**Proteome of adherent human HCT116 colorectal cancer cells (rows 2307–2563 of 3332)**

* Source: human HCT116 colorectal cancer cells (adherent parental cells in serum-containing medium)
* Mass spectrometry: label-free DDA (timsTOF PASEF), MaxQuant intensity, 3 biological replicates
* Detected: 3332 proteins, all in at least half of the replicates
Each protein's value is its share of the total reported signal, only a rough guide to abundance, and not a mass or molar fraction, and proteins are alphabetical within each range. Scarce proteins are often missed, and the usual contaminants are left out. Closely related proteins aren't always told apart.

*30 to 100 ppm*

* ABCF3
* ADISSP
* ALG2
* APOBEC3C
* ARHGAP8
* ARRB1
* ATP2B1
* BET1
* CDK11A/CDK11B
* CDK5
* CNPY2
* CPS1
* CRTAP
* DCAF7
* DDX41
* DDX56
* DYNC1LI2
* EIPR1
* FHL2
* FNBP4
* FNTA
* FUCA1
* KLC3
* LARP7
* LSM1
* LYRM7
* MAD2L1
* NCOR1
* NELFA
* NENF
* NKRF
* PIP4K2C
* PPP6R1
* PROCR
* PRRC2A
* PSMG1
* PYGM
* RDH11
* RRP15
* SCD
* SCO2
* SEC24D
* SH3PXD2B
* SRP19
* STT3B
* TFB1M
* TMX2
* UBR2
* USP11
* UTP3
* UXT
* VAMP3/VAMP2
* VCPIP1
* WTAP
* ZNF24
* ZNG1A/ZNG1E/ZNG1C/…

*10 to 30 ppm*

* AAR2
* ACSL1
* ACTR10
* ADA
* ADI1
* AGTRAP
* AKAP13
* AKT1S1
* ANKMY2
* AP1B1
* AP2S1
* AREG
* ARIH2
* ARMC10
* ATAD1
* ATAD2
* BAIAP2L1
* BAX
* BCS1L
* BDH1
* BICD1
* BRD8
* C11orf98
* C8orf33
* CANT1
* CAV2
* CBFB
* CDC123
* CDC20
* CDC42EP4
* CDS2
* CEP170
* CHCHD2/CHCHD2P9
* CNOT10
* COL6A1
* CSK
* CSTF3
* CTSA
* CTSC
* DAXX
* DCUN1D1
* DERA
* DHX37
* DIS3L2
* DNAJC13
* DPP9
* DSC2
* EIF2B4
* EIF2B5
* EPB41
* EPPK1
* ERLIN1
* ERMP1
* EXOSC2
* FADD
* FAM114A1
* FAM91A1
* FASTKD2
* FBXO22
* FLOT1
* FLYWCH2
* FN3KRP
* FOXRED1
* FYTTD1
* GAN
* GFM2
* GID8
* GLUL
* GMPPB
* GNPDA2
* GNS
* GOLGA3
* GRPEL2
* GTPBP10
* HADH
* HAGH
* HMOX1
* HSPA14
* HTRA2/HTRA3
* INF2
* INTS15
* INTS4
* IPO8
* IRF6
* IRS1
* KIF21A
* KIF2C
* LENG8
* LPCAT4
* MAGI1
* MAIP1
* MAP2K3
* MAPK3
* MBD2
* MED24
* MEPCE
* METTL13
* METTL15
* METTL16
* MIA2/CTAGE9
* MOGS
* MPHOSPH8
* MRPL28
* MRPS2
* MSMO1
* MT1E
* MTERF3
* MTIF2
* MYO18A
* NAPG
* NARS2
* NCAPG
* NCOA5
* NDUFAF1
* NDUFB6
* NFIC
* NIPSNAP2
* NUDCD3
* NUDT15
* PAK4
* PANK2
* PDCD2
* PIK3C2A
* PKN1
* PLBD2
* PLIN2
* POLDIP2
* PPM1A
* PPP4R2
* PRKCA/PRKCB
* PRORP
* PRP4K
* RAB3GAP2
* RABGGTA
* RBBP6
* RBM26
* RBM34
* RDH13
* RDH14
* REXO2
* RHEB
* RHOT2
* RIF1
* RMND1
* RPA3
* RRM2B
* RUFY1
* SCAF4
* SDF2L1
* SEC63
* SETD3
* SLBP
* SLC25A10
* SLC25A22
* SLC25A4
* SLC27A4
* SLC35E1
* SLX9
* SMC2
* SMG8
* SNCG
* SNIP1
* SOAT1
* SPCS3
* SPG21
* SPINT1
* SQOR
* SRSF5
* STEEP1
* STRN
* STRN4
* STX6
* TAF10
* TAF15
* TBCE
* TBK1
* TFCP2
* THOC6
* THOC7
* TIPRL
* TMEM109
* TMX1
* TRIP13
* TTI2
* TXLNG
* UBAP2
* UBR1
* UBR7
* URB1
* USP48
* USP8
* VAC14
* WASF2
* WDHD1
* WDR26
* XRCC1
* YJU2
* ZFAND1
* ZNF148
* ZNF574
* ZNF622